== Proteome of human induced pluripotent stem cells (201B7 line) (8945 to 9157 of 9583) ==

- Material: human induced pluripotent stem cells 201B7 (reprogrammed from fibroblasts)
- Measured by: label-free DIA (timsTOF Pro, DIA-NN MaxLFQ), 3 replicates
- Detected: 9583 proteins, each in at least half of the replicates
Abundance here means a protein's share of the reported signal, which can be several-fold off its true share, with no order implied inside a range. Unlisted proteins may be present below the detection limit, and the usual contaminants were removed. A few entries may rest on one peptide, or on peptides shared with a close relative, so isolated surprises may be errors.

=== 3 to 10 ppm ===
- ABHD3 Phospholipase ABHD3
- ADAMTS19 A disintegrin and metalloproteinase with thrombospondin motifs 19
- ADARB1 Double-stranded RNA-specific editase 1
- ADCY7 Adenylate cyclase type 7
- ADGRV1 Adhesion G-protein coupled receptor V1
- AFAP1L2 Actin filament-associated protein 1-like 2
- ANKH Mineralization regulator ANKH
- ANKIB1 Ankyrin repeat and IBR domain-containing protein 1
- ANO8 Anoctamin-8
- ARHGAP10 Rho GTPase-activating protein 10
- ARMC2 Armadillo repeat-containing protein 2
- ARV1 Protein ARV1
- ATG4A Cysteine protease ATG4A
- ATP4A Potassium-transporting ATPase alpha chain 1
- AUNIP Aurora kinase A- and ninein-interacting protein
- AZI2 5-azacytidine-induced protein 2
- BLOC1S3 Biogenesis of lysosome-related organelles complex 1 subunit 3
- BORA Protein aurora borealis
- BORCS8 BLOC-1-related complex subunit 8
- BSPRY B box and SPRY domain-containing protein
- C1RL Complement C1r subcomponent-like protein
- C7orf57 Uncharacterized protein C7orf57
- CA3 Carbonic anhydrase 3
- CACNG1 Voltage-dependent calcium channel gamma-1 subunit
- CCDC141 Coiled-coil domain-containing protein 141
- CCDC17 Coiled-coil domain-containing protein 17
- CCNDBP1 Cyclin-D1-binding protein 1
- CCSER2 Serine-rich coiled-coil domain-containing protein 2
- CD99L2 CD99 antigen-like protein 2
- CDH12 Cadherin-12
- CEACAM16 Cell adhesion molecule CEACAM16
- CHD9 Chromodomain-helicase-DNA-binding protein 9
- CHRNA5 Neuronal acetylcholine receptor subunit alpha-5
- CIMAP2 Ciliary microtubule-associated protein 2
- CISD3 CDGSH iron-sulfur domain-containing protein 3, mitochondrial
- CLDN4 Claudin-4
- CLIC6 Chloride intracellular channel protein 6
- CLK4 Dual specificity protein kinase CLK4
- CMC4 Cx9C motif-containing protein 4
- CMYA5 Cardiomyopathy-associated protein 5
- CREG1 Protein CREG1
- CRLS1 Cardiolipin synthase (CMP-forming)
- CRYBG3 Very large A-kinase anchor protein
- DENND5A DENN domain-containing protein 5A
- DGKK Diacylglycerol kinase kappa
- DIP2C Disco-interacting protein 2 homolog C
- DPY19L2 Probable C-mannosyltransferase DPY19L2
- DRAM2 DNA damage-regulated autophagy modulator protein 2
- EDEM2 ER degradation-enhancing alpha-mannosidase-like protein 2
- EDNRB Endothelin receptor type B
- EFCAB14 EF-hand calcium-binding domain-containing protein 14
- EPS8 Epidermal growth factor receptor kinase substrate 8
- EVI5L EVI5-like protein
- EXO1 Exonuclease 1
- FAM171A1 Protein FAM171A1
- FAM87A Protein FAM87A
- FARP2 FERM, ARHGEF and pleckstrin domain-containing protein 2
- FBXO10 F-box only protein 10
- FBXO27 F-box only protein 27
- FBXO33 F-box only protein 33
- FER Tyrosine-protein kinase Fer
- FER1L5 Fer-1-like protein 5
- FGFR4 Fibroblast growth factor receptor 4
- FHOD3 FH1/FH2 domain-containing protein 3
- FMO4 Dimethylaniline monooxygenase [N-oxide-forming] 4
- FOXD3 Forkhead box protein D3
- FOXH1 Forkhead box protein H1
- FOXP4 Forkhead box protein P4
- GALNT4 Polypeptide N-acetylgalactosaminyltransferase 4
- GDPGP1 GDP-D-glucose phosphorylase 1
- GPM6A Neuronal membrane glycoprotein M6-a
- HACD2 Very-long-chain (3R)-3-hydroxyacyl-CoA dehydratase 2
- HECTD2 Probable E3 ubiquitin-protein ligase HECTD2
- HSF2 Heat shock factor protein 2
- IL17RA Interleukin-17 receptor A
- IL1RAP Interleukin-1 receptor accessory protein
- IL4R Interleukin-4 receptor subunit alpha
- IMMP1L Mitochondrial inner membrane protease subunit 1
- INO80B INO80 complex subunit B
- IQCG Dynein regulatory complex protein 9
- ITGA7 Integrin alpha-7
- ITPR1 Inositol 1,4,5-trisphosphate-gated calcium channel ITPR1
- JPH4 Junctophilin-4
- JUN Transcription factor Jun
- KIAA0753 Protein moonraker
- KICS2 KICSTOR subunit 2
- KLHL15 Kelch-like protein 15
- KPNA5 Importin subunit alpha-6
- LFNG Beta-1,3-N-acetylglucosaminyltransferase lunatic fringe
- LMBRD2 G-protein coupled receptor-associated protein LMBRD2
- LOXL3 Lysyl oxidase homolog 3
- LRRC8B Volume-regulated anion channel subunit LRRC8B
- LRRC8C Volume-regulated anion channel subunit LRRC8C
- LRRCC1 Leucine-rich repeat and coiled-coil domain-containing protein 1
- LYSET Lysosomal enzyme trafficking factor
- MAOB Amine oxidase [flavin-containing] B
- MARCHF3 E3 ubiquitin-protein ligase MARCHF3
- MAST3 Microtubule-associated serine/threonine-protein kinase 3
- MFNG Beta-1,3-N-acetylglucosaminyltransferase manic fringe
- MLPH Melanophilin
- MMP8 Neutrophil collagenase
- MPPE1 Metallophosphoesterase 1
- MT-CO3 Cytochrome c oxidase subunit 3
- MTCL3 Microtubule cross-linking factor 3
- MTMR8 Phosphatidylinositol-3,5-bisphosphate 3-phosphatase MTMR8
- MTSS2 Protein MTSS 2
- N4BP2L2 NEDD4-binding protein 2-like 2
- NAPB Beta-soluble NSF attachment protein
- NEK6 Serine/threonine-protein kinase Nek6
- NID2 Nidogen-2
- NMNAT3 Nicotinamide/nicotinic acid mononucleotide adenylyltransferase 3
- NTS Neurotensin/neuromedin N
- OCC1 Overexpressed in colon carcinoma 1 protein
- OTOF Otoferlin
- OTUB2 Ubiquitin thioesterase OTUB2
- OTUD3 OTU domain-containing protein 3
- OTUD5 OTU domain-containing protein 5
- PABPC4L Polyadenylate-binding protein 4-like
- PAMR1 Inactive serine protease PAMR1
- PDE9A High affinity cGMP-specific 3',5'-cyclic phosphodiesterase 9A
- PDGFRB Platelet-derived growth factor receptor beta
- PIWIL1 Piwi-like protein 1
- PKD1 Polycystin-1
- PKIA cAMP-dependent protein kinase inhibitor alpha
- PLA2R1 Secretory phospholipase A2 receptor
- PLAU Urokinase-type plasminogen activator
- PLCD1 1-phosphatidylinositol 4,5-bisphosphate phosphodiesterase delta-1
- PLEKHA2 Pleckstrin homology domain-containing family A member 2
- PORCN Protein-serine O-palmitoleoyltransferase porcupine
- PRDM2 PR domain zinc finger protein 2
- PRKCH Protein kinase C eta type
- PRR3 Proline-rich protein 3
- PTPN21 Tyrosine-protein phosphatase non-receptor type 21
- PTPN22 Tyrosine-protein phosphatase non-receptor type 22
- RARA Retinoic acid receptor alpha
- RGS12 Regulator of G-protein signaling 12
- RHOD Rho-related GTP-binding protein RhoD
- RP9 Retinitis pigmentosa 9 protein
- RWDD2A RWD domain-containing protein 2A
- SCNN1A Epithelial sodium channel subunit alpha
- SCNN1B Epithelial sodium channel subunit beta
- SDHAF3 Succinate dehydrogenase assembly factor 3, mitochondrial
- SDK1 Protein sidekick-1
- SDK2 Protein sidekick-2
- SEC14L2 SEC14-like protein 2
- SETD7 Histone-lysine N-methyltransferase SETD7
- SGCB Beta-sarcoglycan
- SH3YL1 SH3 domain-containing YSC84-like protein 1
- SHQ1 Protein SHQ1 homolog
- SHROOM4 Protein Shroom4
- SLC1A4 Neutral amino acid transporter A
- SLC25A33 Solute carrier family 25 member 33
- SLC25A35 Solute carrier family 25 member 35
- SLC30A3 Probable proton-coupled zinc antiporter SLC30A3
- SLC35C2 Solute carrier family 35 member C2
- SLC36A4 Neutral amino acid uniporter 4
- SLC44A2 Choline transporter-like protein 2
- SLC49A4 Solute carrier family 49 member 4
- SLCO4C1 Solute carrier organic anion transporter family member 4C1
- SLF2 SMC5-SMC6 complex localization factor protein 2
- SNX25 Sorting nexin-25
- SNX29 Sorting nexin-29
- SOCS1 Suppressor of cytokine signaling 1
- SOCS3 Suppressor of cytokine signaling 3
- SPATA13 Spermatogenesis-associated protein 13
- SPATA2 Spermatogenesis-associated protein 2
- SPRING1 SREBP regulating gene protein
- STEAP1 STEAP1 protein
- STK36 Serine/threonine-protein kinase 36
- STOML1 Stomatin-like protein 1
- STRIP2 Striatin-interacting protein 2
- TEC Tyrosine-protein kinase Tec
- TEPSIN AP-4 complex accessory subunit Tepsin
- THAP10 THAP domain-containing protein 10
- TMCO3 Transmembrane and coiled-coil domain-containing protein 3
- TMEM242 Transmembrane protein 242
- TMEM248 Transmembrane protein 248
- TMEM82 Transmembrane protein 82
- TNFRSF21 Tumor necrosis factor receptor superfamily member 21
- TRAM2 Translocating chain-associated membrane protein 2
- TRIM44 Tripartite motif-containing protein 44
- TRIM54 Tripartite motif-containing protein 54
- TRIM6 Tripartite motif-containing protein 6
- TRIM68 E3 ubiquitin-protein ligase TRIM68
- TRIM9 E3 ubiquitin-protein ligase TRIM9
- TSPAN15 Tetraspanin-15
- UNKL Putative E3 ubiquitin-protein ligase UNKL
- USP6NL USP6 N-terminal-like protein
- ZBTB26 Zinc finger and BTB domain-containing protein 26
- ZBTB7B Zinc finger and BTB domain-containing protein 7B
- ZCCHC2 Zinc finger CCHC domain-containing protein 2
- ZFP37 Zinc finger protein 37 homolog
- ZFP90 Zinc finger protein 90 homolog
- ZKSCAN1 Zinc finger protein with KRAB and SCAN domains 1
- ZKSCAN4 Zinc finger protein with KRAB and SCAN domains 4
- ZKSCAN5 Zinc finger protein with KRAB and SCAN domains 5
- ZNF114 Zinc finger protein 114
- ZNF12 Zinc finger protein 12
- ZNF140 Zinc finger protein 140
- ZNF174 Zinc finger protein 174
- ZNF275 Zinc finger protein 275
- ZNF296 Zinc finger protein 296
- ZNF385A Zinc finger protein 385A
- ZNF449 Zinc finger protein 449
- ZNF468 Zinc finger protein 468
- ZNF480 Zinc finger protein 480
- ZNF544 Zinc finger protein 544
- ZNF569 Zinc finger protein 569
- ZNF678 Zinc finger protein 678
- ZNF730 Putative zinc finger protein 730
- ZNF852 Zinc finger protein 852
- ZSCAN29 Zinc finger and SCAN domain-containing protein 29
- ZSCAN30 Zinc finger and SCAN domain-containing protein 30